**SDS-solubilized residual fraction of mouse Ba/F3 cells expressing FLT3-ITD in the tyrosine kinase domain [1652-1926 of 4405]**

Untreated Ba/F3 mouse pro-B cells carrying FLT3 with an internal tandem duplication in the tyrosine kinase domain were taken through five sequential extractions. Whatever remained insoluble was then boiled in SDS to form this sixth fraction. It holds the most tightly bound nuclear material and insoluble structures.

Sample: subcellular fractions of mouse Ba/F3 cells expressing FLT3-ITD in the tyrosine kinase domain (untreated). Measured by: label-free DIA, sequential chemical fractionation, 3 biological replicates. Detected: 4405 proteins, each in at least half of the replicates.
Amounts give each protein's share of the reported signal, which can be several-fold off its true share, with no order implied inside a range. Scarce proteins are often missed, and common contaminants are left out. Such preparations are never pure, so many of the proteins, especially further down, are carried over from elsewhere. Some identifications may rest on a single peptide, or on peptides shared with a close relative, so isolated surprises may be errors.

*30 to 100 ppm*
symbol	protein name	known location
Aars		
Abcb11	Bile salt export pump	apical cell membrane and recycling endosome membrane
Abcd3	ATP-binding cassette sub-family D member 3	peroxisome
Acaa1a	3-ketoacyl-CoA thiolase A, peroxisomal	peroxisome
Acadsb	Short/branched chain specific acyl-CoA dehydrogenase, mitochondrial	mitochondrion
Acot13	Acyl-coenzyme A thioesterase 13	cytoplasm and cytosol
Acox1	Peroxisomal acyl-coenzyme A oxidase 1	peroxisome
Acsl4	Long-chain-fatty-acid--CoA ligase 4	mitochondrion and peroxisome
Adh5	Alcohol dehydrogenase class-3	cytoplasm
Adss		
Akap1	A-kinase anchor protein 1, mitochondrial	mitochondrion and endoplasmic reticulum
Alg5	Dolichyl-phosphate beta-glucosyltransferase	endoplasmic reticulum
Ap2b1	AP-2 complex subunit beta	cell membrane and membrane
Apmap	Adipocyte plasma membrane-associated protein	membrane
Arf5	ADP-ribosylation factor 5	Golgi and cytoplasm
Arhgap6	Rho GTPase-activating protein 6	cytoplasm
Arid2	AT-rich interactive domain-containing protein 2	nucleus
Arl8b	ADP-ribosylation factor-like protein 8B	late endosome membrane and lysosome
Armc10	Armadillo repeat-containing protein 10	endoplasmic reticulum and mitochondrion
Ash2l	Set1/Ash2 histone methyltransferase complex subunit ASH2	nucleus
Atrx	Transcriptional regulator ATRX	nucleus and chromosome
Babam1	BRISC and BRCA1-A complex member 1	cytoplasm and nucleus
Bckdk	Branched-chain alpha-ketoacid dehydrogenase kinase	mitochondrion
Bcl7b	B-cell CLL/lymphoma 7 protein family member B	
Bet1	BET1 homolog	endoplasmic reticulum and Golgi
Brd2	Bromodomain-containing protein 2	nucleus and chromosome
Bud13	BUD13 homolog	nucleus
Bzw1	eIF5-mimic protein 2	
Calu	Calumenin	endoplasmic reticulum and Golgi
Capns1	Calpain small subunit 1	cytoplasm and cell membrane
Cars		
Cbll1	E3 ubiquitin-protein ligase Hakai	nucleus and nucleoplasm
Cbx8	Chromobox protein homolog 8	nucleus and chromosome
Ccdc134	Coiled-coil domain-containing protein 134	endoplasmic reticulum and secreted
Cd3eap		
Cdca2	Cell division cycle-associated protein 2	nucleus
Cdk5rap3	CDK5 regulatory subunit-associated protein 3	endoplasmic reticulum and cytoplasm
Cdk6	Cyclin-dependent kinase 6	cytoplasm and nucleus
Cdv3	Protein CDV3	cytoplasm
Cenpa	Histone H3-like centromeric protein A	nucleus and chromosome
Cetn3	Centrin-3	cytoplasm and cytoskeleton
Cgas	Cyclic GMP-AMP synthase	nucleus and chromosome
Chchd2	Coiled-coil-helix-coiled-coil-helix domain-containing protein 2	nucleus and mitochondrion
Chmp2a	Charged multivesicular body protein 2a	late endosome membrane and cytoplasm
Ciapin1	Anamorsin	cytoplasm and nucleus
Cirbp	Cold-inducible RNA-binding protein	nucleus and nucleoplasm
Clpb	Mitochondrial disaggregase	mitochondrion
Clybl	Citramalyl-CoA lyase, mitochondrial	mitochondrion
Cmc2	COX assembly mitochondrial protein 2 homolog	mitochondrion
Copg1	Coatomer subunit gamma-1	cytoplasm and cytosol
Cops2	COP9 signalosome complex subunit 2	cytoplasm and nucleus
Cops4	COP9 signalosome complex subunit 4	cytoplasm and nucleus
Coro1b	Coronin-1B	cytoplasm and cytoskeleton
Cpt1a	Carnitine O-palmitoyltransferase 1, liver isoform	mitochondrion
Crkl	Crk-like protein	
Ctrl		
Cwc25	Pre-mRNA-splicing factor CWC25 homolog	nucleus
Cyp11a1	Cholesterol side-chain cleavage enzyme, mitochondrial	mitochondrion
Dbi	Acyl-CoA-binding protein	endoplasmic reticulum and Golgi
Dbnl	Drebrin-like protein	cytoplasm and cytoskeleton
Dcakd	Dephospho-CoA kinase domain-containing protein	
Ddx49	Probable ATP-dependent RNA helicase DDX49	nucleus and nucleolus
Dhcr7	7-dehydrocholesterol reductase	endoplasmic reticulum
Dhfr	Dihydrofolate reductase	mitochondrion and cytoplasm
Dimt1	Dimethyladenosine transferase	nucleus and nucleoplasm
Dnajb12	DnaJ homolog subfamily B member 12	endoplasmic reticulum and nucleus
Dnm1l	Dynamin-1-like protein	cytoplasm and cytosol
Dnm2	Dynamin-2	cytoplasm and cytoskeleton
Dpysl2	Dihydropyrimidinase-related protein 2	cytoplasm and cytosol
Eci1	Enoyl-CoA delta isomerase 1, mitochondrial	mitochondrion
Ehmt2	Histone-lysine N-methyltransferase EHMT2	nucleus and chromosome
Eif3h	Eukaryotic translation initiation factor 3 subunit H	cytoplasm
Ergic1	Endoplasmic reticulum-Golgi intermediate compartment protein 1	endoplasmic reticulum and Golgi
Erlin1	Erlin-1	endoplasmic reticulum
Erp29	Endoplasmic reticulum resident protein 29	endoplasmic reticulum and melanosome
Exosc1	Exosome complex component CSL4	nucleus and nucleolus
Exosc4	Exosome complex component RRP41	cytoplasm and nucleus
Exosc5	Exosome complex component RRP46	nucleus and nucleolus
Exosc9	Exosome complex component RRP45	cytoplasm and nucleus
Fam210a	Protein FAM210A	membrane and mitochondrion
Fam3c	Protein FAM3C	secreted and cytoplasmic vesicle
Fam76b	Protein FAM76B	nucleus
Fam98a	Protein FAM98A	
Farsa	Phenylalanine--tRNA ligase alpha subunit	cytoplasm
Fth1	Ferritin heavy chain	cytoplasm and cytoplasmic vesicle
G3bp2	Ras GTPase-activating protein-binding protein 2	cytoplasm and stress granule
Gata2	Endothelial transcription factor GATA-2	nucleus
Gclm	Glutamate--cysteine ligase regulatory subunit	
Ggh	Gamma-glutamyl hydrolase	secreted and extracellular space
Gigyf2	GRB10-interacting GYF protein 2	
Gnai3	Guanine nucleotide-binding protein G(i) subunit alpha-3	cytoplasm and cell membrane
Golga2	Golgin subfamily A member 2	Golgi and endoplasmic reticulum
Golm1	Golgi membrane protein 1	Golgi
Golph3	Golgi phosphoprotein 3	Golgi and mitochondrion
Gpaa1	GPI-anchor transamidase component GPAA1	endoplasmic reticulum
Gpatch4	G patch domain-containing protein 4	
Grpel1	GrpE protein homolog 1, mitochondrial	mitochondrion
Gsdma	Gasdermin-A	cytoplasm and perinuclear region
Gse1	Genetic suppressor element 1	
Gtf2f2	General transcription factor IIF subunit 2	nucleus
Gtf3c4	General transcription factor 3C polypeptide 4	nucleus
Hacd2	Very-long-chain (3R)-3-hydroxyacyl-CoA dehydratase 2	endoplasmic reticulum
Hacd3	Very-long-chain (3R)-3-hydroxyacyl-CoA dehydratase 3	endoplasmic reticulum
Hal	Histidine ammonia-lyase	
Helz2	3'-5' exoribonuclease HELZ2	cytoplasm
Hexa	Beta-hexosaminidase subunit alpha	lysosome
Hmmr	Hyaluronan mediated motility receptor	cell surface and cytoplasm
Hmox1	Heme oxygenase 1	endoplasmic reticulum
Hmox2	Heme oxygenase 2	microsome membrane and endoplasmic reticulum
Hspa14	Heat shock 70 kDa protein 14	cytoplasm and cytosol
Hspa4l	Heat shock 70 kDa protein 4L	cytoplasm and nucleus
Hsph1	Heat shock protein 105 kDa	cytoplasm and nucleus
Ints10	Integrator complex subunit 10	nucleus
Ints12	Integrator complex subunit 12	nucleus
Ints4	Integrator complex subunit 4	nucleus and cytoplasm
Ints5	Integrator complex subunit 5	nucleus and cytoplasm
Ints7	Integrator complex subunit 7	nucleus and chromosome
Ints8	Integrator complex subunit 8	nucleus and chromosome
Ipo7	Importin-7	cytoplasm and nucleus
Iqgap1	Ras GTPase-activating-like protein IQGAP1	cell membrane and nucleus
Ist1	IST1 homolog	cytoplasmic vesicle and cytoplasm
Isy1	Pre-mRNA-splicing factor ISY1 homolog	nucleus
Itgb1	Integrin beta-1	cell membrane and cell projection
Itgb2	Integrin beta-2	cell membrane and membrane raft
Itpr1	Inositol 1,4,5-trisphosphate-gated calcium channel ITPR1	endoplasmic reticulum and cytoplasmic vesicle
Jagn1	Protein jagunal homolog 1	endoplasmic reticulum
Kars		
Kdm2a	Lysine-specific demethylase 2A	nucleus and nucleoplasm
Kif15	Kinesin-like protein KIF15	cytoplasm and cytoskeleton
Krtcap2	Dolichyl-diphosphooligosaccharide--protein glycosyltransferase subunit KCP2	endoplasmic reticulum
Ktn1	Kinectin	endoplasmic reticulum
Lamp1	Lysosome-associated membrane glycoprotein 1	lysosome and endosome membrane
Lars		
Lcp2	Lymphocyte cytosolic protein 2	cytoplasm
Lig3	DNA ligase 3	nucleus
Limd2	LIM domain-containing protein 2	cytoplasm and nucleus
Lnpk	Endoplasmic reticulum junction formation protein lunapark	endoplasmic reticulum
Luc7l	Putative RNA-binding protein Luc7-like 1	
Man2a2	Alpha-mannosidase 2x	Golgi
Mapk1	Mitogen-activated protein kinase 1	cytoplasm and cytoskeleton
Mcm3ap	Germinal-center associated nuclear protein	cytoplasm and nucleus
Med15	Mediator of RNA polymerase II transcription subunit 15	cytoplasm and nucleus
Mettl7a1		
Morc2a	ATPase MORC2A	nucleus and cytoplasm
Mpc1	Mitochondrial pyruvate carrier 1	mitochondrion
Mre11	Double-strand break repair protein MRE11	nucleus and chromosome
Mrpl19	Large ribosomal subunit protein bL19m	mitochondrion
Mrpl24	Large ribosomal subunit protein uL24m	mitochondrion
Mrpl37	Large ribosomal subunit protein mL37	mitochondrion
Mrpl41	Large ribosomal subunit protein mL41	mitochondrion
Mrpl45	Large ribosomal subunit protein mL45	mitochondrion
Mrpl49	Large ribosomal subunit protein mL49	mitochondrion
Mrpl50	Large ribosomal subunit protein mL50	mitochondrion
Mrps15	Small ribosomal subunit protein uS15m	mitochondrion
Mrps2	Small ribosomal subunit protein uS2m	mitochondrion
Mrps23	Small ribosomal subunit protein mS23	mitochondrion
Mrps7	Small ribosomal subunit protein uS7m	mitochondrion
Msh6	DNA mismatch repair protein Msh6	nucleus and chromosome
Mtf2	Metal-response element-binding transcription factor 2	nucleus
Mxi1	Max-interacting protein 1	nucleus
Naa15	N-alpha-acetyltransferase 15, NatA auxiliary subunit	cytoplasm and nucleus
Nap1l4	Nucleosome assembly protein 1-like 4	nucleus and cytoplasm
Ncapg		
Ncaph	Condensin complex subunit 2	nucleus and cytoplasm
Nccrp1	F-box only protein 50	cytoplasm
Nelfa	Negative elongation factor A	nucleus
Nfs1	Cysteine desulfurase	mitochondrion
Nipsnap2	Protein NipSnap homolog 2	mitochondrion and cytoplasm
Npc2	NPC intracellular cholesterol transporter 2	secreted and endoplasmic reticulum
Nptn	Neuroplastin	cell membrane and postsynaptic density
Nsdhl	Sterol-4-alpha-carboxylate 3-dehydrogenase, decarboxylating	endoplasmic reticulum and lipid droplet
Nsmce4a		
Ntpcr	Cancer-related nucleoside-triphosphatase homolog	
Ogfod3	2-oxoglutarate and iron-dependent oxygenase domain-containing protein 3	membrane
Ola1	Obg-like ATPase 1	cytoplasm and nucleus
Opa1	Dynamin-like GTPase OPA1, mitochondrial	mitochondrion
Orc3	Origin recognition complex subunit 3	nucleus and chromosome
Orc5	Origin recognition complex subunit 5	nucleus and chromosome
Oxa1l	Mitochondrial inner membrane protein OXA1L	mitochondrion
Pak2	Serine/threonine-protein kinase PAK 2	cytoplasm and nucleus
Parn	Poly(A)-specific ribonuclease PARN	nucleus and cytoplasm
Paxbp1	PAX3- and PAX7-binding protein 1	nucleus
Pdcd10	Programmed cell death protein 10	cytoplasm and Golgi
Pdia5	Protein disulfide-isomerase A5	endoplasmic reticulum
Pdzd8	PDZ domain-containing protein 8	endoplasmic reticulum
Pelo	Protein pelota homolog	cytoplasm
Pfdn1	Prefoldin subunit 1	
Pfdn2	Prefoldin subunit 2	nucleus and cytoplasm
Phf6	PHD finger protein 6	nucleus and nucleolus
Picalm	Phosphatidylinositol-binding clathrin assembly protein	cell membrane and membrane
Pld3	5'-3' exonuclease PLD3	endoplasmic reticulum and lysosome
Plek	Pleckstrin	
Pmf1	Polyamine-modulated factor 1	nucleus and chromosome
Polr1d	DNA-directed RNA polymerases I and III subunit RPAC2	nucleus and nucleolus
Por	NADPH--cytochrome P450 reductase	endoplasmic reticulum
Ppil4	Peptidyl-prolyl cis-trans isomerase-like 4	nucleus
Ppm1g	Protein phosphatase 1G	nucleus and membrane
Prc1	Protein regulator of cytokinesis 1	nucleus and cytoplasm
Psmb7	Proteasome subunit beta type-7	cytoplasm and nucleus
Psmc1	26S proteasome regulatory subunit 4	cytoplasm and nucleus
Psmc4	26S proteasome regulatory subunit 6B	cytoplasm and nucleus
Psmc6	26S proteasome regulatory subunit 10B	cytoplasm and nucleus
Psmd12	26S proteasome non-ATPase regulatory subunit 12	
Psmd2	26S proteasome non-ATPase regulatory subunit 2	
Psmd3	26S proteasome non-ATPase regulatory subunit 3	
Psmd5	26S proteasome non-ATPase regulatory subunit 5	
Ptgs1	Prostaglandin G/H synthase 1	microsome membrane and endoplasmic reticulum
Ptma	Prothymosin alpha	nucleus
Ptprc	Receptor-type tyrosine-protein phosphatase C	cell membrane and membrane raft
Pwwp3a	PWWP domain-containing DNA repair factor 3A	nucleus
Rap1a	Ras-related protein Rap-1A	cell membrane and cell junction
Rars		
Rbbp5	Retinoblastoma-binding protein 5	nucleus
Rbbp6	E3 ubiquitin-protein ligase RBBP6	nucleus and nucleolus
Rbm26	RNA-binding protein 26	
Rbm6		
Rbmx2	RNA-binding motif protein, X-linked 2	nucleus
Riox1	Ribosomal oxygenase 1	nucleus and nucleolus
Rmdn3	Regulator of microtubule dynamics protein 3	mitochondrion and cytoplasm
Rnf126	E3 ubiquitin-protein ligase RNF126	cytoplasm and nucleus
Rpp38	Ribonuclease P protein subunit p38	nucleus and nucleolus
Rps29	Small ribosomal subunit protein uS14	cytoplasm and cytosol
Rrm2	Ribonucleoside-diphosphate reductase subunit M2	cytoplasm and nucleus
Rrp36	Ribosomal RNA processing protein 36 homolog	nucleus and nucleolus
Rsrc1	Serine/Arginine-related protein 53	nucleus and cytoplasm
Sae1	SUMO-activating enzyme subunit 1	nucleus
Sar1b	Small COPII coat GTPase SAR1B	endoplasmic reticulum and Golgi
Sccpdh	Saccharopine dehydrogenase-like oxidoreductase	
Sdad1	Protein SDA1 homolog	nucleus and nucleolus
Sdf2l1	Stromal cell-derived factor 2-like protein 1	endoplasmic reticulum
Sec62	Translocation protein SEC62	endoplasmic reticulum
Sepsecs	O-phosphoseryl-tRNA(Sec) selenium transferase	cytoplasm
Slc30a9	Proton-coupled zinc antiporter SLC30A9, mitochondrial	mitochondrion and nucleus
Slc39a8	Metal cation symporter ZIP8	cell membrane and apical cell membrane
Slc9a3r1		
Slu7	Pre-mRNA-splicing factor SLU7	nucleus and cytoplasm
Smc5	Structural maintenance of chromosomes protein 5	nucleus and chromosome
Smc6	Structural maintenance of chromosomes protein 6	nucleus and chromosome
Snip1	Smad nuclear-interacting protein 1	nucleus
Sptlc2	Serine palmitoyltransferase 2	endoplasmic reticulum
Srbd1	S1 RNA-binding domain-containing protein 1	
Srfbp1	Serum response factor-binding protein 1	cytoplasm and perinuclear region
Srpk1	SRSF protein kinase 1	cytoplasm and nucleus
Stfa1	Stefin-1	cytoplasm
Strn4	Striatin-4	cytoplasm and membrane
Stx12	Syntaxin-12	endosome membrane and Golgi
Sun1	SUN domain-containing protein 1	nucleus and cytoplasmic vesicle
Suv39h1	Histone-lysine N-methyltransferase SUV39H1	nucleus and nucleoplasm
Taf9	Transcription initiation factor TFIID subunit 9	nucleus
Terf2ip	Telomeric repeat-binding factor 2-interacting protein 1	nucleus and cytoplasm
Tmem209	Transmembrane protein 209	membrane and nucleus
Tmod2	Tropomodulin-2	cytoplasm and cytoskeleton
Tnpo1	Transportin-1	cytoplasm and nucleus
Tox4	TOX high mobility group box family member 4	nucleus and chromosome
Trip13	Pachytene checkpoint protein 2 homolog	
Trir	Telomerase RNA component interacting RNase	
Tubb6	Tubulin beta-6 chain	cytoplasm and cytoskeleton
Twistnb		
Txnl4a	Thioredoxin-like protein 4A	nucleus
Ube2c	Ubiquitin-conjugating enzyme E2 C	
Ubxn1	UBX domain-containing protein 1	cytoplasm
Uqcrh	Cytochrome b-c1 complex subunit 6, mitochondrial	mitochondrion
Uso1	General vesicular transport factor p115	cytoplasm and cytosol
Usp10	Ubiquitin carboxyl-terminal hydrolase 10	cytoplasm and nucleus
Usp36	Ubiquitin carboxyl-terminal hydrolase 36	nucleus and nucleolus
Virma	Protein virilizer homolog	nucleus and nucleoplasm
Vps25	Vacuolar protein-sorting-associated protein 25	cytoplasm and endosome membrane
Vps26a	Vacuolar protein sorting-associated protein 26A	cytoplasm and endosome membrane
Vps35	Vacuolar protein sorting-associated protein 35	cytoplasm and membrane
Wapl	Wings apart-like protein homolog	nucleus and chromosome
Wdr82	WD repeat-containing protein 82	nucleus and chromosome
Zdhhc13	Palmitoyltransferase ZDHHC13	Golgi and cytoplasmic vesicle membrane
Zfp512b	Zinc finger protein 512B	
Zmat2	Zinc finger matrin-type protein 2	nucleus
Znf609	Zinc finger protein 609	nucleus